# DHRS4, Dehydrogenase/reductase SDR family member 4, Homo sapiens (entries 1 to 222 of 666)

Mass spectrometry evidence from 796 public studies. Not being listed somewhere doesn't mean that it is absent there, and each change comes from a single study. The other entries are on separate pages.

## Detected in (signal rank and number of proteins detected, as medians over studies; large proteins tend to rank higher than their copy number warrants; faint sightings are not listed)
• kidney cortex  rank 390 of 4600 (2 studies, 350 to 430)
• hepatocytes  rank 410 of 4100 (7 studies, 210 to 560)
• IMR-90 cells  rank 560 of 7500 (1 study)
• primary hepatocytes  rank 460 of 4900 (3 studies, 450 to 490)
• kidney  rank 340 of 2500 (7 studies, 210 to 640)
• limbal epithelial stem cells  rank 450 of 4100 (1 study)
• hepatocyte spheroids  rank 430 of 3400 (2 studies, 330 to 540)
• liver spheroids  rank 480 of 3700 (2 studies, 260 to 710)
• kidney tubulointerstitium  rank 660 of 6800 (1 study)
• VL-17A cells  rank 630 of 6100 (1 study)
• jejunal enterocytes  rank 690 of 6200 (1 study)
• kidney tubules  rank 630 of 5000 (1 study)
• pericytes  rank 760 of 6500 (1 study)
• LNCaP AI cells  rank 830 of 6700 (1 study)
• N/TERT-1 keratinocytes  rank 850 of 6900 (1 study)
• liver  rank 700 of 4700 (21 studies, middle half 510 to 860)
• astrocytes (Homo sapiens with Human immunodeficiency virus 1 with Severe acute respiratory syndrome coronavirus 2)  rank 790 of 5600 (1 study)
• skin tumor  rank 890 of 6500 (1 study)
• mesangial cells  rank 920 of 6800 (1 study)
• SCC-25 cells  rank 650 of 3300 (1 study)
• tubulointerstitium  rank 410 of 1300 (1 study)
• HBLAK cells  rank 560 of 2400 (1 study)
• astrocytes (Homo sapiens with Severe acute respiratory syndrome coronavirus 2)  rank 910 of 5600 (1 study)
• pericytes (Homo sapiens with Human immunodeficiency virus 1 with Severe acute respiratory syndrome coronavirus 2)  rank 1000 of 6500 (1 study)
• 1321N1 cells  rank 1400 of 11000 (1 study)
• HepaRG cells  rank 630 of 2200 (3 studies, 510 to 650)
• PEO1 cells  rank 1100 of 6300 (1 study)
• prostate tumor orthograft (Homo sapiens with Mus musculus)  rank 740 of 3000 (1 study)
• heart left ventricle  rank 1000 of 5600 (2 studies, 930 to 1100)
• valve interstitial cells  rank 1200 of 7600 (1 study)
• SaOS-2 cells  rank 1000 of 5400 (2 studies, 45 to 2000)
• iPSC-derived macrophages  rank 950 of 4500 (4 studies, 750 to 1100)
• pericytes (Homo sapiens with Severe acute respiratory syndrome coronavirus 2)  rank 1200 of 6500 (1 study)
• LS180 cells  rank 1500 of 11000 (1 study)
• TT cells  rank 1300 of 8100 (1 study)
• induced hepatocytes  rank 1100 of 5900 (1 study)
• LNCaP cells  rank 1000 of 5000 (8 studies, middle half 1000 to 1500)
• CD34+ hematopoietic stem/progenitor cells  rank 1200 of 7000 (1 study)
• 143B cells  rank 1000 of 4500 (1 study)
• jejunal mucosa  rank 1200 of 6400 (1 study)
• proximal tubular epithelial cells  rank 1200 of 6400 (1 study)
• choroid plexus organoids  rank 1200 of 6300 (1 study)
• occipital artery  rank 1000 of 4200 (1 study)
• right atrium  rank 1100 of 5200 (2 studies, 950 to 1300)
• NCI-H2030 cells  rank 1200 of 6200 (1 study)
• temporal artery  rank 1000 of 4200 (1 study)
• platelets  rank 990 of 3500 (2 studies, 880 to 1100)
• rectal cancer  rank 1100 of 4000 (1 study)
• colon  rank 1100 of 4600 (4 studies, 490 to 2200)
• urothelial cells  rank 1500 of 7500 (1 study)
• QBI-293 cells  rank 1400 of 7000 (1 study)
• 22Rv1 cells  rank 1300 of 5600 (6 studies, 970 to 3100)
• Huh7 cells (Homo sapiens with Severe acute respiratory syndrome coronavirus 2)  rank 1500 of 7600 (1 study)
• interventricular septum  rank 1300 of 5400 (1 study)
• prostate cancer cells  rank 1400 of 7100 (3 studies, 320 to 2300)
• urothelial cells (Homo sapiens with BK polyomavirus)  rank 1500 of 7500 (1 study)
• HaCaT cells (Homo sapiens with Human alphaherpesvirus 1)  rank 1300 of 5800 (1 study)
• KM12C cells  rank 1400 of 6800 (1 study)
• monocyte-derived macrophages  rank 1200 of 5000 (8 studies, middle half 1100 to 1700)
• leukemic stem/progenitor cells  rank 1600 of 7800 (1 study)
• macrophages  rank 1100 of 3900 (1 study)
• myocardium  rank 940 of 2800 (1 study)
• terminal ileum  rank 700 of 1500 (1 study)
• left ventricle  rank 1300 of 5000 (5 studies, 620 to 1600)
• NCI-H1568 cells  rank 1500 of 7200 (1 study)
• monocytes (Homo sapiens with Zika virus)  rank 970 of 2800 (1 study)
• BT-474 cells  rank 1400 of 5800 (4 studies, 410 to 2400)
• metastatic pancreatic ductal adenocarcinoma tumor  rank 1500 of 7000 (1 study)
• NCI-H1975 cells  rank 1600 of 7900 (1 study)
• Huh7 cells (Homo sapiens with MERS coronavirus)  rank 1500 of 6900 (1 study)
• MCF7 and T47D cells  rank 1600 of 7400 (1 study)
• cervical squamous cell carcinoma cells  rank 1500 of 6300 (1 study)
• duodenum  rank 640 of 1200 (1 study)
• MCF-7 cells  rank 1400 of 5900 (21 studies, middle half 1200 to 1700)
• left atrium  rank 1400 of 5300 (1 study)
• iPSC-derived microglia  rank 1500 of 6500 (3 studies, 830 to 2600)
• MD55A3 cells  rank 1700 of 7700 (1 study)
• heart  rank 1200 of 4200 (3 studies, 690 to 1400)
• patient-derived tumoroids  rank 1600 of 6600 (1 study)
• mobilized peripheral blood CD34+ cells  rank 1800 of 8300 (1 study)
• gingival fibroblasts (Homo sapiens with Human alphaherpesvirus 1)  rank 1400 of 5200 (1 study)
• hepatic stellate cells  rank 1600 of 6400 (1 study)
• circulating osteoprogenitor cells  rank 1100 of 2900 (1 study)
• HepG2 cells  rank 1600 of 6400 (16 studies, middle half 1400 to 2200)
• pancreas  rank 1300 of 4500 (5 studies, 900 to 1700)
• acute myeloid leukemia cells  rank 1300 of 4300 (1 study)
• bone marrow stromal stem cells  rank 1200 of 3700 (1 study)
• 293T cells  rank 1700 of 7600 (1 study)
• tumor  rank 1600 of 6200 (1 study)
• colon goblet cells  rank 1700 of 6800 (1 study)
• mammary epithelial and breast cancer cell lines  rank 1300 of 4300 (1 study)
• enteroids  rank 1600 of 6300 (1 study)
• pancreatic neuroendocrine neoplasm  rank 1700 of 7000 (1 study)
• 293T cells (Homo sapiens with Severe acute respiratory syndrome coronavirus 2)  rank 1800 of 7600 (1 study)
• midbrain organoids  rank 1600 of 6300 (1 study)
• H441 cells  rank 1800 of 7600 (3 studies, 250 to 2600)
• ileum  rank 1200 of 3500 (1 study)
• iPSC-derived endothelial cells  rank 1700 of 6700 (1 study)
• thoracic aorta  rank 1700 of 6800 (1 study)
• thyroid  rank 1000 of 2200 (1 study)
• SW1463 cells  rank 2000 of 8600 (1 study)
• GSC456 glioblastoma stem cells  rank 1800 of 7000 (1 study)
• adipocytes  rank 1300 of 3700 (2 studies, 1200 to 1400)
• dermal fibroblasts  rank 1600 of 5700 (7 studies, 1400 to 2800)
• pleura  rank 1600 of 5500 (1 study)
• prostate  rank 1500 of 4700 (2 studies, 1100 to 1800)
• NCI-H660 cells  rank 2100 of 9500 (1 study)
• BLM cells  rank 1900 of 7700 (1 study)
• BJ-5ta cells  rank 1800 of 6400 (1 study)
• breast  rank 1700 of 5900 (3 studies, 1600 to 2800)
• foreskin fibroblasts  rank 1600 of 4900 (2 studies, 1500 to 1600)
• mesenchymal stem cells  rank 1800 of 6300 (3 studies, 970 to 3000)
• RH36 cells  rank 1500 of 4300 (1 study)
• articular chondrocytes  rank 1900 of 7200 (1 study)
• KM12SM cells  rank 1900 of 6700 (1 study)
• myotubes  rank 1600 of 4800 (1 study)
• iPSC-derived astrocytes  rank 1900 of 6800 (3 studies, 1200 to 2200)
• cancer-associated fibroblasts  rank 1900 of 6700 (2 studies, 1300 to 2500)
• monocytes  rank 1200 of 2600 (2 studies, 840 to 1500)
• THP-1 macrophages  rank 1700 of 5500 (5 studies, 1300 to 3000)
• MIA PaCa-2 cells  rank 1700 of 5600 (10 studies, middle half 1200 to 2200)
• lung  rank 1700 of 5300 (6 studies, 1300 to 2400)
• astrocytes  rank 1600 of 4800 (2 studies, 1100 to 2100)
• imBMEP-A cells  rank 1400 of 3500 (1 study)
• A549 cells (Homo sapiens with Influenza A virus)  rank 2200 of 8800 (2 studies, 2000 to 2400)
• colorectal tumor  rank 2400 of 10000 (1 study)
• OVCAR-3 cells  rank 2200 of 8700 (2 studies, 2100 to 2300)
• exocrine pancreas  rank 2000 of 6700 (1 study)
• intestinal organoid monolayers (Homo sapiens with microbial community)  rank 1900 of 6300 (1 study)
• SW480 cells  rank 2000 of 6900 (5 studies, 1800 to 3100)
• liver microtissues  rank 880 of 1300 (1 study)
• T-ALL cells  rank 1700 of 4800 (2 studies, 770 to 2600)
• HaCaT cells  rank 1500 of 3900 (5 studies, 410 to 2700)
• nasal epithelium ALI culture  rank 1600 of 4300 (1 study)
• brain microvascular endothelial cells  rank 1700 of 4900 (5 studies, 1000 to 4200)
• JSQ-3 cells  rank 1400 of 3300 (1 study)
• skeletal muscle  rank 1500 of 3700 (6 studies, 900 to 2800)
• A549 cells (Homo sapiens with Severe acute respiratory syndrome coronavirus 2)  rank 1900 of 6000 (2 studies, 1400 to 2400)
• keratinocytes  rank 1500 of 4000 (5 studies, 980 to 2500)
• NUGC-4 cells  rank 1200 of 2300 (1 study)
• melanoma  rank 2100 of 7300 (3 studies, 2100 to 2300)
• iPSC-derived astrocytes (Homo sapiens with JC polyomavirus)  rank 2100 of 7600 (1 study)
• PNT1A cells  rank 1800 of 5300 (1 study)
• HFFF2 cells  rank 2000 of 6700 (1 study)
• bladder cancer cell lines  rank 1700 of 4900 (1 study)
• chronic lymphocytic leukemia cells  rank 1500 of 3800 (3 studies, 790 to 1700)
• HT-1080 cells  rank 2300 of 8200 (3 studies, 1600 to 2700)
• breast tumor  rank 1600 of 4100 (7 studies, 420 to 2400)
• pancreatic tumor  rank 2300 of 8200 (2 studies, 2100 to 2400)
• nasal epithelium ALI culture (Homo sapiens with Severe acute respiratory syndrome coronavirus 2)  rank 1600 of 4300 (1 study)
• 451Lu cells  rank 1600 of 4000 (1 study)
• subcutaneous adipose tissue  rank 1700 of 4800 (2 studies, 1500 to 2000)
• bone marrow leukemic blasts  rank 1200 of 2200 (1 study)
• OKF6/TERT1 cells  rank 1600 of 4100 (1 study)
• MDA-MB-468 cells  rank 2300 of 8200 (2 studies, 2200 to 2400)
• ovarian tumor  rank 2200 of 7300 (3 studies, 2100 to 2400)
• right ventricle myocardium  rank 1300 of 2600 (1 study)
• Huh7 cells  rank 2200 of 7500 (8 studies, middle half 1900 to 2600)
• Jurkat cells  rank 2100 of 6700 (12 studies, middle half 1800 to 2900)
• pancreatic islets  rank 2000 of 5800 (2 studies, 1600 to 2300)
• coronary artery endothelial cells  rank 1800 of 4700 (3 studies, 960 to 1900)
• aortic endothelial cells  rank 2000 of 6100 (2 studies, 1200 to 2800)
• ERα-CALUX cells  rank 1800 of 4700 (1 study)
• soleus muscle  rank 1600 of 3600 (1 study)
• H4 neuroglioma cells  rank 1500 of 3500 (1 study)
• SU.86.86 cells  rank 2300 of 7900 (1 study)
• AML cells  rank 2000 of 5800 (4 studies, 1700 to 3400)
• differentiated neural progenitor cells  rank 2000 of 5900 (1 study)
• low-grade serous ovarian carcinoma cell lines  rank 1900 of 5500 (1 study)
• bronchoalveolar lavage fluid  rank 1800 of 4600 (1 study)
• KYSE-270 cells  rank 2400 of 8300 (1 study)
• COR-L24 cells  rank 2400 of 8500 (1 study)
• ReN-derived astrocytes  rank 1300 of 2300 (1 study)
• adrenal gland  rank 2100 of 6300 (3 studies, 1800 to 4700)
• HSMM-C3 cells  rank 1700 of 4100 (1 study)
• cardiac microtissue  rank 1500 of 3300 (1 study)
• alveolar type 2 epithelial cells  rank 1400 of 2600 (1 study)
• cardiac organoids  rank 1900 of 5000 (2 studies, 1500 to 2300)
• blood outgrowth endothelial cells  rank 2500 of 8300 (1 study)
• HFF-1 cells (Homo sapiens with Human betaherpesvirus 5)  rank 1900 of 5100 (1 study)
• differentiated neurons  rank 1500 of 3200 (1 study)
• fibroblasts  rank 2100 of 5700 (4 studies, 1500 to 3100)
• SW620 cells  rank 2200 of 6800 (3 studies, 1600 to 2400)
• synovial membrane  rank 2300 of 7000 (1 study)
• left ventricle myocardium  rank 1400 of 2700 (2 studies, 1000 to 1800)
• lung tumor  rank 2100 of 5700 (4 studies, 1600 to 3100)
• RS4;11 cells  rank 2100 of 5800 (1 study)
• GP2d cells  rank 2200 of 6200 (1 study)
• NIH:OVCAR-3 cells  rank 1900 of 4900 (1 study)
• BT-20 cells  rank 2500 of 8100 (1 study)
• bile duct  rank 1900 of 4600 (1 study)
• HFF-1 cells  rank 2000 of 5400 (3 studies, 1500 to 2100)
• Ishikawa cells  rank 2300 of 6800 (1 study)
• peripheral blood mononuclear cells  rank 2100 of 5900 (3 studies, 980 to 2400)
• Huh7 cells (Homo sapiens with SARS coronavirus)  rank 2200 of 6500 (1 study)
• colorectal adenoma  rank 2200 of 6300 (2 studies, 2000 to 2400)
• skin  rank 1900 of 4700 (5 studies, 980 to 2200)
• embryonic stem cells  rank 2400 of 7100 (4 studies, 1500 to 2900)
• pancreatic duct-like organoids  rank 2000 of 5200 (2 studies, 1900 to 2200)
• Capan-2 cells  rank 2000 of 4900 (1 study)
• DAOY cells  rank 2200 of 5900 (2 studies, 2000 to 2300)
• cardiac endothelial cells  rank 2600 of 8400 (1 study)
• VM-Cub-1 cells  rank 1400 of 2400 (1 study)
• ovarian carcinoma  rank 1900 of 4400 (1 study)
• exocrine pancreas parenchyma  rank 1400 of 2500 (1 study)
• bronchial epithelial cells  rank 2100 of 5500 (1 study)
• intermediate monocytes  rank 1800 of 4100 (1 study)
• colon organoids  rank 2100 of 5400 (2 studies, 1600 to 2600)
• LX-2 cells  rank 2500 of 7300 (2 studies, 1900 to 3000)
• Purkinje cells  rank 1700 of 3400 (1 study)
• HPAF-II cells  rank 1800 of 3800 (2 studies, 1400 to 2200)
• myospheres  rank 1500 of 2500 (1 study)
• skeletal muscle myotubes  rank 1700 of 3400 (2 studies, 1200 to 2200)
• skin fibroblasts  rank 1800 of 3800 (6 studies, 1000 to 2600)
• jejunal enteroids  rank 2400 of 6700 (1 study)
• endometrium  rank 1900 of 4000 (1 study)
• HSC-6 cells  rank 1700 of 3200 (1 study)
• SK-N-SH cells (Homo sapiens with Severe acute respiratory syndrome coronavirus 2)  rank 2000 of 4600 (1 study)
• MRC-5 cells (Homo sapiens with Simian adenovirus Y25 with Severe acute respiratory syndrome coronavirus 2)  rank 2300 of 5900 (1 study)
• esophagus  rank 2300 of 5800 (3 studies, 1600 to 2500)
• BxPC-3 cells  rank 1700 of 3400 (2 studies)
• memory T cells  rank 2200 of 5500 (1 study)